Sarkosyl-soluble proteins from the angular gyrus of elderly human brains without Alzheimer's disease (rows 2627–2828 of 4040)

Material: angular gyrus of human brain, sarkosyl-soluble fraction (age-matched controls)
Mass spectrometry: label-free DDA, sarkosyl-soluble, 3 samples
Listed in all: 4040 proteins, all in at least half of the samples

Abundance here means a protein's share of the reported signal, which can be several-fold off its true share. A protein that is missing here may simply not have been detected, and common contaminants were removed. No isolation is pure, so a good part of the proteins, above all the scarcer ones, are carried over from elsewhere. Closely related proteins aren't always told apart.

H/ACA ribonucleoprotein complex subunit DKC1 (DKC1): 40 ppm; Endophilin-A2 (SH3GL1): 39 ppm; Adenylate cyclase type 9 (ADCY9): 39 ppm; Histone deacetylase 11 (HDAC11): 39 ppm; Guanylate cyclase soluble subunit alpha-1 (GUCY1A1): 39 ppm; Histone H1.5 (H1-5): 39 ppm; DIS3-like exonuclease 2 (DIS3L2): 39 ppm; Protein furry homolog (FRY): 39 ppm; Charged multivesicular body protein 6 (CHMP6): 39 ppm; Serine/threonine-protein kinase STK11 (STK11): 39 ppm; LIM and senescent cell antigen-like-containing domain protein 1 (LIMS1): 39 ppm; Ras-related protein Rab-2B (RAB2B): 39 ppm; Small ribosomal subunit protein uS5m (MRPS5): 39 ppm; Small ribosomal subunit protein mS22 (MRPS22): 39 ppm; Coronin-7 (CORO7): 39 ppm; Large ribosomal subunit protein P2 (RPLP2): 39 ppm; Dual specificity calcium/calmodulin-dependent 3',5'-cyclic nucleotide phosphodiesterase 1C (PDE1C): 39 ppm; MYG1 exonuclease (MYG1): 39 ppm; 5'-AMP-activated protein kinase subunit beta-1 (PRKAB1): 39 ppm; Mitochondrial disaggregase (CLPB): 39 ppm.
Growth hormone-inducible transmembrane protein (GHITM): 39 ppm; Hypoxia-inducible factor 1-alpha inhibitor (HIF1AN): 39 ppm; Ragulator complex protein LAMTOR4 (LAMTOR4): 39 ppm; Protein transport protein Sec61 subunit alpha isoform 2 (SEC61A2): 39 ppm; Medium-chain acyl-CoA ligase ACSF2, mitochondrial (ACSF2): 39 ppm; Uncharacterized protein C6orf136 (C6orf136): 39 ppm; Large neutral amino acids transporter small subunit 2 (SLC7A8): 39 ppm; Sphingomyelin phosphodiesterase (SMPD1): 39 ppm; Collagen alpha-2(VI) chain (COL6A2): 39 ppm; Vacuolar protein-sorting-associated protein 36 (VPS36): 39 ppm; Casein kinase I isoform delta (CSNK1D): 39 ppm; ER membrane protein complex subunit 2 (EMC2): 39 ppm; Nicotinate phosphoribosyltransferase (NAPRT): 39 ppm; ATP-dependent RNA helicase DDX25 (DDX25): 39 ppm; Alpha-1B-glycoprotein (A1BG): 39 ppm; Ras-related protein Ral-B (RALB): 39 ppm; Ubiquitin-like domain-containing CTD phosphatase 1 (UBLCP1): 39 ppm; Dual specificity mitogen-activated protein kinase kinase 7 (MAP2K7): 38 ppm; Engulfment and cell motility protein 2 (ELMO2): 38 ppm; Ras-related protein Rab-3B (RAB3B): 38 ppm.
Clustered mitochondria protein homolog (CLUH): 38 ppm; GDP-fucose protein O-fucosyltransferase 1 (POFUT1): 38 ppm; Neuroendocrine convertase 1 (PCSK1): 38 ppm; ADP-ribosylation factor-like protein 1 (ARL1): 38 ppm; Kinesin-like protein KIF3B (KIF3B): 38 ppm; FSD1-like protein (FSD1L): 38 ppm; Kalirin (KALRN): 38 ppm; Acetoacetyl-CoA synthetase (AACS): 38 ppm; Ubiquitin-fold modifier 1 (UFM1): 38 ppm; Nuclear factor 1 X-type (NFIX): 38 ppm; Ras-related protein Rap-1A (RAP1A): 38 ppm; Probable ATP-dependent RNA helicase DDX46 (DDX46): 38 ppm; UDP-glucose 4-epimerase (GALE): 38 ppm; Laforin (EPM2A): 38 ppm; Apoptosis-inducing factor 3 (AIFM3): 38 ppm; Eukaryotic translation initiation factor 2 subunit 2 (EIF2S2): 38 ppm; Kinesin-like protein KIF7 (KIF7): 38 ppm; Hydroxymethylglutaryl-CoA synthase, cytoplasmic (HMGCS1): 38 ppm; Protein kinase C-binding protein NELL2 (NELL2): 38 ppm; Splicing regulator ARVCF (ARVCF): 38 ppm.
F-box/LRR-repeat protein 20 (FBXL20): 38 ppm; 3',5'-cyclic-AMP phosphodiesterase 4D (PDE4D): 38 ppm; Cyclin-dependent kinase 18 (CDK18): 38 ppm; Phosphatidylinositol transfer protein beta isoform (PITPNB): 38 ppm; [Pyruvate dehydrogenase [acetyl-transferring]]-phosphatase 1, mitochondrial (PDP1): 38 ppm; SWI/SNF complex subunit SMARCC2 (SMARCC2): 38 ppm; Inositol-trisphosphate 3-kinase B (ITPKB): 38 ppm; Secretory carrier-associated membrane protein 4 (SCAMP4): 38 ppm; Aldo-keto reductase family 1 member C3 (AKR1C3): 38 ppm; H(+)/Cl(-) exchange transporter 4 (CLCN4): 38 ppm; Twinfilin-1 (TWF1): 38 ppm; Cleavage and polyadenylation specificity factor subunit 6 (CPSF6): 38 ppm; Elongator complex protein 3 (ELP3): 37 ppm; Sarcolemmal membrane-associated protein (SLMAP): 37 ppm; Actin, aortic smooth muscle (ACTA2): 37 ppm; Lysophospholipid acyltransferase LPCAT4 (LPCAT4): 37 ppm; Large ribosomal subunit protein eL34 (RPL34): 37 ppm; Extracellular superoxide dismutase [Cu-Zn] (SOD3): 37 ppm; Reticulophagy regulator 3 (RETREG3): 37 ppm; Serine/threonine-protein kinase TAO1 (TAOK1): 37 ppm.
RNA-binding protein 25 (RBM25): 37 ppm; S-methyl-5'-thioadenosine phosphorylase (MTAP): 37 ppm; Trafficking protein particle complex subunit 6B (TRAPPC6B): 37 ppm; Small ribosomal subunit protein mS27 (MRPS27): 37 ppm; Caldesmon (CALD1): 37 ppm; LYR motif-containing protein 4 (LYRM4): 37 ppm; Rap guanine nucleotide exchange factor 4 (RAPGEF4): 37 ppm; 5'-AMP-activated protein kinase catalytic subunit alpha-2 (PRKAA2): 37 ppm; Putative WAS protein family homolog 3 (WASH3P): 37 ppm; Beta-hexosaminidase subunit beta (HEXB): 37 ppm; Sorting nexin-17 (SNX17): 37 ppm; Pleckstrin homology domain-containing family A member 2 (PLEKHA2): 37 ppm; Activated RNA polymerase II transcriptional coactivator p15 (SUB1): 37 ppm; Bis(5'-adenosyl)-triphosphatase ENPP4 (ENPP4): 37 ppm; Prefoldin subunit 3 (VBP1): 37 ppm; ATP synthase F(1) complex subunit epsilon, mitochondrial (ATP5F1E): 37 ppm; Thioredoxin, mitochondrial (TXN2): 37 ppm; BTB/POZ domain-containing protein KCTD8 (KCTD8): 37 ppm; Mitochondrial fission factor (MFF): 36 ppm; Receptor-type tyrosine-protein phosphatase N2 (PTPRN2): 36 ppm.
Glutathione S-transferase kappa 1 (GSTK1): 36 ppm; Oligophrenin-1 (OPHN1): 36 ppm; Secretory carrier-associated membrane protein 3 (SCAMP3): 36 ppm; Rhomboid domain-containing protein 2 (RHBDD2): 36 ppm; Glutathione S-transferase theta-2B (GSTT2B): 36 ppm; Zinc finger FYVE domain-containing protein 26 (ZFYVE26): 36 ppm; Ubiquitin-conjugating enzyme E2 variant 2 (UBE2V2): 36 ppm; Intraflagellar transport protein 27 homolog (IFT27): 36 ppm; UV excision repair protein RAD23 homolog B (RAD23B): 36 ppm; Protein phosphatase 1 regulatory subunit 12A (PPP1R12A): 36 ppm; Liprin-alpha-2 (PPFIA2): 36 ppm; High mobility group protein B2 (HMGB2): 36 ppm; Protein shisa-7 (SHISA7): 36 ppm; Large ribosomal subunit protein eL29 (RPL29): 36 ppm; WD repeat-containing protein 36 (WDR36): 36 ppm; Integrin alpha-M (ITGAM): 36 ppm; Dehydrogenase/reductase SDR family member 11 (DHRS11): 36 ppm; Protein transport protein Sec23B (SEC23B): 36 ppm; COP9 signalosome complex subunit 4 (COPS4): 36 ppm; Ubiquitin-conjugating enzyme E2 L3 (UBE2L3): 36 ppm.
N-acetylaspartate synthetase (NAT8L): 36 ppm; FK506-binding protein 15 (FKBP15): 36 ppm; OCIA domain-containing protein 1 (OCIAD1): 36 ppm; Myosin regulatory light polypeptide 9 (MYL9): 36 ppm; Dedicator of cytokinesis protein 5 (DOCK5): 36 ppm; Caveolae-associated protein 2 (CAVIN2): 36 ppm; Myeloid-derived growth factor (MYDGF): 36 ppm; UPF0696 protein C11orf68 (C11orf68): 36 ppm; Complement C1q subcomponent subunit B (C1QB): 36 ppm; Galactocerebrosidase (GALC): 36 ppm; Bis(5'-adenosyl)-triphosphatase (FHIT): 36 ppm; Rho GTPase-activating protein 39 (ARHGAP39): 36 ppm; E3 ubiquitin/ISG15 ligase TRIM25 (TRIM25): 36 ppm; Diphosphomevalonate decarboxylase (MVD): 36 ppm; AH receptor-interacting protein (AIP): 35 ppm; Protein cordon-bleu (COBL): 35 ppm; FACT complex subunit SPT16 (SUPT16H): 35 ppm; SURP and G-patch domain-containing protein 2 (SUGP2): 35 ppm; STAM-binding protein (STAMBP): 35 ppm; Amyloid-beta A4 precursor protein-binding family A member 1 (APBA1): 35 ppm.
Serine/threonine-protein phosphatase PP1-alpha catalytic subunit (PPP1CA): 35 ppm; Mitogen-activated protein kinase 8 (MAPK8): 35 ppm; Methylmalonic aciduria type A protein, mitochondrial (MMAA): 35 ppm; Vesicle transport protein GOT1B (GOLT1B): 35 ppm; FACT complex subunit SSRP1 (SSRP1): 35 ppm; Small ribosomal subunit protein mS35 (MRPS35): 35 ppm; Autophagy-related protein 2 homolog B (ATG2B): 35 ppm; Chromodomain-helicase-DNA-binding protein 4 (CHD4): 35 ppm; Protein shisa-4 (SHISA4): 35 ppm; Phosphoribosylformylglycinamidine synthase (PFAS): 35 ppm; Guanine nucleotide-binding protein subunit alpha-12 (GNA12): 35 ppm; Creatine kinase M-type (CKM): 35 ppm; Phosphoglucomutase-like protein 5 (PGM5): 35 ppm; Cadherin EGF LAG seven-pass G-type receptor 3 (CELSR3): 35 ppm; Derlin-1 (DERL1): 35 ppm; Ran-binding protein 9 (RANBP9): 35 ppm; Adenylate kinase 2, mitochondrial (AK2): 35 ppm; Programmed cell death protein 10 (PDCD10): 35 ppm; Cytoskeleton-associated protein 4 (CKAP4): 35 ppm; Epidermal growth factor receptor (EGFR): 35 ppm.
Diacylglycerol lipase-alpha (DAGLA): 35 ppm; U2 small nuclear ribonucleoprotein B'' (SNRPB2): 35 ppm; Serpin B9 (SERPINB9): 35 ppm; Molybdenum cofactor biosynthesis protein 1 (MOCS1): 35 ppm; WD repeat-containing protein 91 (WDR91): 35 ppm; Transformer-2 protein homolog alpha (TRA2A): 35 ppm; Transforming growth factor-beta-induced protein ig-h3 (TGFBI): 35 ppm; Protein angel homolog 2 (ANGEL2): 35 ppm; BRISC complex subunit Abraxas 2 (ABRAXAS2): 35 ppm; Tectonin beta-propeller repeat-containing protein 2 (TECPR2): 34 ppm; Bcl-2-like protein 13 (BCL2L13): 34 ppm; Histone H3.1 (H3C1): 34 ppm; RNA binding protein fox-1 homolog 3 (RBFOX3): 34 ppm; Serine/threonine-protein kinase PAK 3 (PAK3): 34 ppm; La-related protein 6 (LARP6): 34 ppm; Glutamate receptor ionotropic, kainate 2 (GRIK2): 34 ppm; Small ribosomal subunit protein eS27 (RPS27): 34 ppm; Glutamate--cysteine ligase regulatory subunit (GCLM): 34 ppm; Rab-like protein 3 (RABL3): 34 ppm; N-terminal EF-hand calcium-binding protein 2 (NECAB2): 34 ppm.
Acetyl-coenzyme A synthetase, cytoplasmic (ACSS2): 34 ppm; Beta-hexosaminidase subunit alpha (HEXA): 34 ppm; Voltage-dependent calcium channel gamma-2 subunit (CACNG2): 34 ppm; WD repeat-containing protein 82 (WDR82): 34 ppm; Nicastrin (NCSTN): 34 ppm; Opioid growth factor receptor (OGFR): 34 ppm; Calcium/calmodulin-dependent protein kinase type 1 (CAMK1): 34 ppm; Ras-related protein Rab-8B (RAB8B): 34 ppm; MAP7 domain-containing protein 1 (MAP7D1): 34 ppm; Solute carrier family 22 member 17 (SLC22A17): 34 ppm; U1 small nuclear ribonucleoprotein 70 kDa (SNRNP70): 34 ppm; Rho GTPase-activating protein 23 (ARHGAP23): 34 ppm; 26S proteasome non-ATPase regulatory subunit 14 (PSMD14): 34 ppm; Galactosylgalactosylxylosylprotein 3-beta-glucuronosyltransferase 3 (B3GAT3): 34 ppm; Huntingtin-interacting protein 1 (HIP1): 34 ppm; Ras-related protein Rab-37 (RAB37): 34 ppm; KICSTOR complex protein SZT2 (SZT2): 34 ppm; Coiled-coil domain-containing protein 22 (CCDC22): 33 ppm; RNA 2'-O-methyltransferase FBLL1 (FBLL1): 33 ppm; Alkyldihydroxyacetonephosphate synthase, peroxisomal (AGPS): 33 ppm.
Spondin-1 (SPON1): 33 ppm; 1-acyl-sn-glycerol-3-phosphate acyltransferase delta (AGPAT4): 33 ppm.